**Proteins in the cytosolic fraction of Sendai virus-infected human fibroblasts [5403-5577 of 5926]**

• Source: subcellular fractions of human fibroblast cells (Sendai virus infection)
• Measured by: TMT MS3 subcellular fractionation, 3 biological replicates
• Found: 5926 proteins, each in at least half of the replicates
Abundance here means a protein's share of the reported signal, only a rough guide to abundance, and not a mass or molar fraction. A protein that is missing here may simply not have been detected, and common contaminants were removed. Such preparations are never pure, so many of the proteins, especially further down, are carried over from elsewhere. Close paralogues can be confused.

| gene | description | share (ppm) | found in | known location |
| --- | --- | --- | --- | --- |
| LDAF1 | Lipid droplet assembly factor 1 | 9.6 | 3/3 | endoplasmic reticulum and lipid droplet |
| PTPRA | Receptor-type tyrosine-protein phosphatase alpha | 9.6 | 3/3 | cell membrane and cell junction |
| USP38 | Ubiquitin carboxyl-terminal hydrolase 38 | 9.6 | 3/3 | cytoplasm and nucleus |
| TFAP2A | Transcription factor AP-2-alpha | 9.6 | 3/3 | nucleus |
| COLEC12 | Collectin-12 | 9.6 | 3/3 | membrane |
| COQ9 | Ubiquinone biosynthesis protein COQ9, mitochondrial | 9.5 | 3/3 | mitochondrion |
| SAP30 | Histone deacetylase complex subunit SAP30 | 9.5 | 3/3 | nucleus |
| CLSTN1 | Calsyntenin-1 | 9.5 | 3/3 | postsynaptic cell membrane and endoplasmic reticulum |
| ZNF706 | Zinc finger protein 706 | 9.5 | 3/3 | cytoplasm and nucleus |
| COX7A2 | Cytochrome c oxidase subunit 7A2, mitochondrial | 9.5 | 3/3 | mitochondrion |
| KIZ | Centrosomal protein kizuna | 9.5 | 3/3 | cytoplasm and cytoskeleton |
| TRERF1 | Transcriptional-regulating factor 1 | 9.5 | 3/3 | nucleus |
| ALG9 | Alpha-1,2-mannosyltransferase ALG9 | 9.5 | 3/3 | endoplasmic reticulum |
| TSPYL1 | Testis-specific Y-encoded-like protein 1 | 9.5 | 3/3 | nucleus and nucleolus |
| CCPG1 | Cell cycle progression protein 1 | 9.5 | 3/3 | cytoplasmic granule membrane |
| FBXL12 | F-box/LRR-repeat protein 12 | 9.4 | 3/3 |  |
| D2HGDH | D-2-hydroxyglutarate dehydrogenase, mitochondrial | 9.4 | 3/3 | mitochondrion |
| SCAI | Protein SCAI | 9.4 | 3/3 | membrane and nucleus |
| GGT7 | Glutathione hydrolase 7 | 9.4 | 2/3 | membrane |
| SEMA3B | Semaphorin-3B | 9.4 | 2/3 | secreted and endoplasmic reticulum |
| LENG9 | Leukocyte receptor cluster member 9 | 9.4 | 3/3 |  |
| POMGNT2 | Protein O-linked-mannose beta-1,4-N-acetylglucosaminyltransferase 2 | 9.4 | 2/3 | endoplasmic reticulum |
| NUAK2 | NUAK family SNF1-like kinase 2 | 9.4 | 2/3 |  |
| RSL24D1 | Probable ribosome biogenesis protein RLP24 | 9.4 | 3/3 | nucleus and nucleolus |
| FOXRED1 | FAD-dependent oxidoreductase domain-containing protein 1 | 9.4 | 3/3 | mitochondrion |
| CENPT | Centromere protein T | 9.4 | 3/3 | nucleus and chromosome |
| KIAA1549 | UPF0606 protein KIAA1549 | 9.4 | 2/3 | membrane and cell projection |
| ABCC3 | ATP-binding cassette sub-family C member 3 | 9.4 | 3/3 | basolateral cell membrane and basal cell membrane |
| GNAI1 | Guanine nucleotide-binding protein G(i) subunit alpha-1 | 9.3 | 3/3 | nucleus and cytoplasm |
| GTF2H5 | General transcription factor IIH subunit 5 | 9.3 | 3/3 | nucleus and cytoplasm |
| ANGPTL2 | Angiopoietin-related protein 2 | 9.3 | 2/3 | secreted |
| POU2F1 | POU domain, class 2, transcription factor 1 | 9.3 | 3/3 | nucleus |
| AGPAT4 | 1-acyl-sn-glycerol-3-phosphate acyltransferase delta | 9.3 | 3/3 | endoplasmic reticulum |
| C2CD3 | C2 domain-containing protein 3 | 9.3 | 3/3 | cytoplasm and cytoskeleton |
| APOBEC3C | DNA dC->dU-editing enzyme APOBEC-3C | 9.3 | 3/3 | nucleus and cytoplasm |
| ABCD1 | ATP-binding cassette sub-family D member 1 | 9.3 | 3/3 | peroxisome and mitochondrion |
| C6orf47 | Uncharacterized protein C6orf47 | 9.3 | 3/3 |  |
| RBM7 | RNA-binding protein 7 | 9.2 | 3/3 | nucleus and nucleoplasm |
| MARCHF7 | E3 ubiquitin-protein ligase MARCHF7 | 9.2 | 2/3 | cytoplasm |
| GNPTAB | N-acetylglucosamine-1-phosphotransferase subunits alpha/beta | 9.2 | 3/3 | Golgi |
| TMEM200A | Transmembrane protein 200A | 9.2 | 3/3 | membrane |
| SOCS2 | Suppressor of cytokine signaling 2 | 9.2 | 2/3 | cytoplasm |
| KANSL3 | KAT8 regulatory NSL complex subunit 3 | 9.2 | 3/3 | nucleus and mitochondrion |
| FBXL6 | F-box/LRR-repeat protein 6 | 9.2 | 3/3 |  |
| FASTKD5 | FAST kinase domain-containing protein 5, mitochondrial | 9.2 | 3/3 | mitochondrion |
| NAGPA | N-acetylglucosamine-1-phosphodiester alpha-N-acetylglucosaminidase | 9.1 | 3/3 | Golgi |
| RNF7 | RING-box protein 2 | 9.1 | 2/3 | cytoplasm and nucleus |
| ZNF579 | Zinc finger protein 579 | 9.1 | 3/3 | nucleus |
| PLXNA3 | Plexin-A3 | 9.1 | 3/3 | cell membrane |
| GPBP1 | Vasculin | 9.1 | 3/3 | nucleus and cytoplasm |
| PARVB | Beta-parvin | 9.1 | 2/3 | cell junction and focal adhesion |
| GALC | Galactocerebrosidase | 9.1 | 3/3 | lysosome |
| SOX13 | Transcription factor SOX-13 | 9.1 | 3/3 | nucleus and cytoplasm |
| NR2F2 | COUP transcription factor 2 | 9.1 | 3/3 | nucleus |
| BRMS1L | Breast cancer metastasis-suppressor 1-like protein | 9 | 3/3 | nucleus |
| SLC25A15 | Mitochondrial ornithine transporter 1 | 9 | 3/3 | mitochondrion |
| ATP11A | Phospholipid-transporting ATPase IH | 9 | 3/3 | cell membrane and early endosome |
| ADAMTS4 | A disintegrin and metalloproteinase with thrombospondin motifs 4 | 9 | 3/3 | secreted and extracellular space |
| RAB27A | Ras-related protein Rab-27A | 9 | 3/3 | membrane and melanosome |
| ZDHHC17 | Palmitoyltransferase ZDHHC17 | 9 | 3/3 | Golgi and cytoplasmic vesicle membrane |
| MELTF | Melanotransferrin | 9 | 2/3 | cell membrane |
| ADCY9 | Adenylate cyclase type 9 | 9 | 3/3 | cell membrane |
| TSHZ3 | Teashirt homolog 3 | 8.9 | 3/3 | nucleus and cell projection |
| PNKD | Probable thioesterase PNKD | 8.9 | 3/3 | cell membrane and mitochondrion |
| SGCD | Delta-sarcoglycan | 8.9 | 3/3 | cell membrane and sarcolemma |
| PLD1 | Phospholipase D1 | 8.9 | 3/3 | cytoplasm and perinuclear region |
| SCML2 | Sex comb on midleg-like protein 2 | 8.8 | 3/3 | nucleus |
| NRDE2 | Nuclear exosome regulator NRDE2 | 8.8 | 3/3 | nucleus and nucleolus |
| RGS19 | Regulator of G-protein signaling 19 | 8.8 | 3/3 | membrane |
| KITLG | Kit ligand | 8.8 | 3/3 | cell membrane and cytoplasm |
| FAT3 | Protocadherin Fat 3 | 8.8 | 3/3 | membrane |
| ANTKMT | Adenine nucleotide translocase lysine N-methyltransferase | 8.8 | 3/3 | mitochondrion |
| PTPRJ | Receptor-type tyrosine-protein phosphatase eta | 8.8 | 2/3 | cell membrane and cell projection |
| ZNF460 | Zinc finger protein 460 | 8.8 | 3/3 | nucleus |
| TYSND1 | Peroxisomal leader peptide-processing protease | 8.8 | 3/3 | peroxisome |
| UNG | Uracil-DNA glycosylase | 8.7 | 3/3 | mitochondrion and nucleus |
| INPP5K | Inositol polyphosphate 5-phosphatase K | 8.7 | 3/3 | endoplasmic reticulum and cytoplasm |
| SDC2 | Syndecan-2 | 8.7 | 3/3 | membrane |
| ARHGEF3 | Rho guanine nucleotide exchange factor 3 | 8.7 | 2/3 | cytoplasm |
| HIVEP1 | Zinc finger protein 40 | 8.7 | 3/3 | nucleus and cytoplasm |
| LAMA1 | Laminin subunit alpha-1 | 8.7 | 3/3 | secreted and extracellular space |
| ARSK | Arylsulfatase K | 8.7 | 3/3 | secreted and lysosome |
| ZNF609 | Zinc finger protein 609 | 8.7 | 3/3 | nucleus |
| STC2 | Stanniocalcin-2 | 8.6 | 3/3 | secreted |
| ANAPC13 | Anaphase-promoting complex subunit 13 | 8.6 | 2/3 | nucleus |
| ARL15 | ADP-ribosylation factor-like protein 15 | 8.6 | 3/3 |  |
| ME3 | NADP-dependent malic enzyme, mitochondrial | 8.6 | 3/3 | mitochondrion |
| PODXL | Podocalyxin | 8.5 | 3/3 | apical cell membrane and cell projection |
| NTHL1 | Endonuclease III-like protein 1 | 8.5 | 3/3 | nucleus and mitochondrion |
| PBX2 | Pre-B-cell leukemia transcription factor 2 | 8.5 | 3/3 | nucleus |
| AEBP2 | Zinc finger protein AEBP2 | 8.5 | 3/3 | nucleus |
| NDUFB4 | NADH dehydrogenase [ubiquinone] 1 beta subcomplex subunit 4 | 8.5 | 3/3 | mitochondrion |
| ISOC2 | Isochorismatase domain-containing protein 2 | 8.5 | 3/3 | cytoplasm and nucleus |
| USP54 | Ubiquitin carboxyl-terminal hydrolase 54 | 8.5 | 3/3 |  |
| SCAP | Sterol regulatory element-binding protein cleavage-activating protein | 8.5 | 3/3 | endoplasmic reticulum and Golgi |
| CSNK1D | Casein kinase I isoform delta | 8.4 | 3/3 | cytoplasm and nucleus |
| ZFYVE27 | Protrudin | 8.4 | 3/3 | recycling endosome membrane and endoplasmic reticulum |
| SCAMP2 | Secretory carrier-associated membrane protein 2 | 8.4 | 3/3 | Golgi and recycling endosome membrane |
| LMF2 | Lipase maturation factor 2 | 8.4 | 3/3 | endoplasmic reticulum |
| UQCC1 | Ubiquinol-cytochrome c reductase complex assembly factor 1 | 8.4 | 3/3 | mitochondrion and cytoplasmic vesicle |
| PAMR1 | Inactive serine protease PAMR1 | 8.4 | 3/3 | secreted |
| PIP4P1 | Type 1 phosphatidylinositol 4,5-bisphosphate 4-phosphatase | 8.3 | 3/3 | late endosome membrane and lysosome |
| COX17 | Cytochrome c oxidase copper chaperone | 8.3 | 3/3 | mitochondrion and cytoplasm |
| MRPL30 | Large ribosomal subunit protein uL30m | 8.3 | 3/3 | mitochondrion |
| BCS1L | Mitochondrial chaperone BCS1 | 8.3 | 3/3 | mitochondrion |
| ASH1L | Histone-lysine N-methyltransferase ASH1L | 8.2 | 3/3 | nucleus and cell junction |
| MOSPD1 | Motile sperm domain-containing protein 1 | 8.2 | 3/3 | endoplasmic reticulum and Golgi |
| PCTP | Phosphatidylcholine transfer protein | 8.2 | 3/3 | cytoplasm |
| NSMCE4A | Non-structural maintenance of chromosomes element 4 homolog A | 8.2 | 3/3 | nucleus and chromosome |
| PRR5 | Proline-rich protein 5 | 8.2 | 2/3 |  |
| PCGF5 | Polycomb group RING finger protein 5 | 8.2 | 3/3 | nucleus and nucleoplasm |
| NTM | Neurotrimin | 8.2 | 3/3 | cell membrane |
| SYVN1 | E3 ubiquitin-protein ligase synoviolin | 8.2 | 3/3 | endoplasmic reticulum |
| BBS1 | BBSome complex member BBS1 | 8.2 | 3/3 | cell projection and cilium membrane |
| PLGRKT | Plasminogen receptor (KT) | 8.2 | 3/3 | cell membrane |
| YBEY | Endoribonuclease YbeY | 8.2 | 2/3 | nucleus |
| LRP11 | Low-density lipoprotein receptor-related protein 11 | 8.1 | 2/3 | membrane |
| MAP2K7 | Dual specificity mitogen-activated protein kinase kinase 7 | 8.1 | 3/3 | nucleus and cytoplasm |
| FAM167A | Protein FAM167A | 8.1 | 2/3 |  |
| PLSCR1 | Phospholipid scramblase 1 | 8.1 | 3/3 | cell membrane and nucleus |
| TMEM65 | Transmembrane protein 65 | 8.1 | 3/3 | cell membrane and mitochondrion |
| LCLAT1 | Lysocardiolipin acyltransferase 1 | 8.1 | 3/3 | endoplasmic reticulum |
| MAX | Protein max | 8.1 | 3/3 | nucleus and cell projection |
| HMG20B | SWI/SNF-related matrix-associated actin-dependent regulator of chromatin subfamily E member 1-related | 8.1 | 3/3 | nucleus and chromosome |
| CBX4 | E3 SUMO-protein ligase CBX4 | 8.1 | 3/3 | nucleus |
| S100PBP | S100P-binding protein | 8.1 | 3/3 | nucleus |
| GPAM | Glycerol-3-phosphate acyltransferase 1, mitochondrial | 8 | 2/3 | mitochondrion |
| ZFHX4 | Zinc finger homeobox protein 4 | 8 | 3/3 | nucleus |
| MACROD1 | ADP-ribose glycohydrolase MACROD1 | 8 | 3/3 | nucleus |
| ELF2 | ETS-related transcription factor Elf-2 | 8 | 3/3 | nucleus |
| ULBP2 | UL16-binding protein 2 | 8 | 2/3 | cell membrane and endoplasmic reticulum |
| RELL1 | RELT-like protein 1 | 8 | 3/3 | cell membrane |
| SLC9A6 | Sodium/hydrogen exchanger 6 | 8 | 3/3 | endosome membrane and recycling endosome membrane |
| DGUOK | Deoxyguanosine kinase, mitochondrial | 7.9 | 3/3 | mitochondrion |
| KHDC4 | KH homology domain-containing protein 4 | 7.9 | 3/3 | nucleus and cytoplasm |
| RLIM | E3 ubiquitin-protein ligase RLIM | 7.8 | 3/3 | nucleus |
| SCD5 | Stearoyl-CoA desaturase 5 | 7.8 | 3/3 | endoplasmic reticulum |
| NAB1 | NGFI-A-binding protein 1 | 7.8 | 3/3 | nucleus |
| TFAP4 | Transcription factor AP-4 | 7.8 | 3/3 | nucleus |
| TRMT61B | tRNA (adenine(58)-N(1))-methyltransferase, mitochondrial | 7.8 | 3/3 | mitochondrion |
| EPB41L1 | Band 4.1-like protein 1 | 7.8 | 3/3 | cytoplasm and cytoskeleton |
| CHCHD5 | Coiled-coil-helix-coiled-coil-helix domain-containing protein 5 | 7.8 | 3/3 | mitochondrion |
| MEN1 | Menin | 7.8 | 3/3 | nucleus |
| GOLT1B | Vesicle transport protein GOT1B | 7.7 | 3/3 | Golgi |
| TEFM | Transcription elongation factor, mitochondrial | 7.7 | 3/3 | mitochondrion |
| KDM4A | Lysine-specific demethylase 4A | 7.7 | 3/3 | nucleus |
| TSEN54 | tRNA-splicing endonuclease subunit Sen54 | 7.7 | 2/3 | nucleus and nucleolus |
| SYNGAP1 | Ras/Rap GTPase-activating protein SynGAP | 7.7 | 3/3 |  |
| SENP2 | Sentrin-specific protease 2 | 7.7 | 3/3 | nucleus and nuclear pore complex |
| MRPL34 | Large ribosomal subunit protein bL34m | 7.6 | 3/3 | mitochondrion |
| RPL22L1 | Ribosomal protein eL22-like | 7.6 | 3/3 |  |
| ITGA8 | Integrin alpha-8 | 7.6 | 2/3 | membrane and cell membrane |
| SUV39H2 | Histone-lysine N-methyltransferase SUV39H2 | 7.6 | 3/3 | nucleus and chromosome |
| CD320 | CD320 antigen | 7.5 | 3/3 | cell membrane |
| SEC22A | Vesicle-trafficking protein SEC22a | 7.5 | 3/3 | endoplasmic reticulum |
| HDAC3 | Histone deacetylase 3 | 7.5 | 3/3 | nucleus and chromosome |
| ZKSCAN8 | Zinc finger protein with KRAB and SCAN domains 8 | 7.5 | 3/3 | nucleus |
| LYSMD3 | LysM and putative peptidoglycan-binding domain-containing protein 3 | 7.5 | 3/3 | cell membrane and Golgi |
| AGPAT1 | 1-acyl-sn-glycerol-3-phosphate acyltransferase alpha | 7.5 | 3/3 | endoplasmic reticulum |
| MTFR2 | Mitochondrial fission regulator 2 | 7.4 | 3/3 | mitochondrion |
| SLC2A6 | Solute carrier family 2, facilitated glucose transporter member 6 | 7.4 | 2/3 | lysosome |
| MRGPRF | Mas-related G-protein coupled receptor member F | 7.4 | 3/3 | cell membrane |
| SPATA2 | Spermatogenesis-associated protein 2 | 7.4 | 3/3 | cytoplasm and nucleus |
| MITD1 | MIT domain-containing protein 1 | 7.4 | 3/3 | late endosome membrane and midbody |
| BRWD1 | Bromodomain and WD repeat-containing protein 1 | 7.3 | 3/3 | cytoplasm and nucleus |
| SLC25A32 | Solute carrier family 25 member 32 | 7.3 | 3/3 | mitochondrion |
| ADAM19 | Disintegrin and metalloproteinase domain-containing protein 19 | 7.3 | 3/3 | membrane |
| SP2 | Transcription factor Sp2 | 7.3 | 3/3 | nucleus |
| VANGL1 | Vang-like protein 1 | 7.3 | 3/3 | cell membrane |
| GPR89A | Golgi pH regulator A | 7.3 | 3/3 | Golgi |
| ATG14 | Beclin 1-associated autophagy-related key regulator | 7.3 | 3/3 | cytoplasm and endoplasmic reticulum |
| RIN3 | Ras and Rab interactor 3 | 7.3 | 2/3 | cytoplasm and cytoplasmic vesicle |
| TBX2 | T-box transcription factor TBX2 | 7.3 | 3/3 | nucleus |
| SERINC3 | Serine incorporator 3 | 7.3 | 3/3 | cell membrane and Golgi |
| MSANTD2 | Myb/SANT-like DNA-binding domain-containing protein 2 | 7.3 | 3/3 |  |